**Plasmodium falciparum PF3D7_0917500 (J domain-containing protein) [Q8I2X8]**

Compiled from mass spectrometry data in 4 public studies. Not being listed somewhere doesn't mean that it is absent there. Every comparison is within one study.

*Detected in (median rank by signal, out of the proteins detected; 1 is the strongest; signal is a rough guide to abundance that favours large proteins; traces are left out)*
  stage V gametocytes	rank 840 of 2300 (1 study)
  gametocytes	rank 1700 of 4300 (1 study)
  cultured cells	rank 1900 of 3800 (2 studies, 1800 to 1900)
  asexual blood stage (Plasmodium falciparum with Homo sapiens)	rank 2300 of 5900 (1 study)

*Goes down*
  Plasmodium falciparum parasites in cultured human red blood cells, whole cell lysate | GID1 knockout vs wild type | 1.8x (n=5)
  Plasmodium falciparum parasites in cultured human red blood cells, whole cell lysate | GID2 knockout vs wild type | 3x (n=5)
  Plasmodium falciparum IGP2 gametocytes in cultured human red blood cells | DPL deletion vs wild type, day 6 | 1.6x (n=4)
  Plasmodium falciparum IGP2 gametocytes in cultured human red blood cells | DPL deletion vs wild type, day 9 | 2.3x (n=4)
  Plasmodium falciparum IGP2 gametocytes in cultured human red blood cells | DPL deletion vs wild type, day 12 | 3.4x (n=4)